# gloB – Hydroxyacylglutathione hydrolase GloB in Escherichia coli [P0AC84]

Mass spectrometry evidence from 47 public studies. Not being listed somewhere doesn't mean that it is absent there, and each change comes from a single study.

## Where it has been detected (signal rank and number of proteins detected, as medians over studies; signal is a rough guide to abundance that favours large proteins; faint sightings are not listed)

* biofilm: no. 860 of 2100 (2 studies, 620 to 1100)
* cultured cells (Escherichia coli with Piromyces finnis): no. 770 of 1600 (1 study)
* cultured cells: no. 960 of 1900 (40 studies, middle half 790 to 1200)
* cultured cells (Escherichia coli with Escherichia phage hildybeyeler): no. 1200 of 2400 (1 study)
* biofilm (Proteus mirabilis with Escherichia coli with Enterococcus faecalis): no. 2600 of 5700 (1 study)
* biofilm (Proteus mirabilis with Escherichia coli): no. 2500 of 5300 (1 study)

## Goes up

* Escherichia coli BW25113 cultures carrying the pMW118 vector; ssrA deletion vs wild type, both with pMW118 vector: 1.8x (n=3)
* Escherichia coli K-12 DH5α cells grown in M9LB medium; early stationary phase vs exponential phase: 1.6x (n=3)
* OOPS interphase (protein-RNA adducts) from UV-cross-linked Escherichia coli K-12 DH5α cells grown in M9LB medium; early stationary phase vs exponential phase: 1.4x (n=3)
* Escherichia coli BW25113 cells grown anaerobically in LB with nitrate; mnmA deletion vs wild type: 1.6x (n=3)
* engineered formatotrophic Escherichia coli K4 strains; K4M* strain vs K4e parental strain: 6.7x (n=3)
* engineered formatotrophic Escherichia coli K4 strains; evolved K4Me1 vs K4e parental strain: 8.2x (n=3)
* engineered formatotrophic Escherichia coli K4 strains; evolved K4Me2 vs K4e parental strain: 9.3x (n=3)
* Escherichia coli BLR(DE3) cells grown in Luria Bertani broth; stationary phase (22 h) vs exponential phase (3 h): 2.6x (n=5)

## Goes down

* Escherichia coli W3110 Δrha cells carrying a rhamnose-inducible expression vector, grown in LB; periplasmic hGH production (PhoA signal peptide) vs empty vector: quantified only in empty vector (n=3)
* uropathogenic Escherichia coli CFT073 cells grown in MOPS glucose minimal medium; aerobic vs anaerobic growth, wild type: 1.5x (n=3)
* Escherichia coli K-12 MG1655 cells grown in Gutnick minimal medium and nitrogen-starved for 24 h; hfq deletion vs wild type: 1.7x (n=3)
* Escherichia coli cells grown in M9 minimal medium; glucose plus casamino acids vs glucose only, strain LY177: 1.6x (n=3)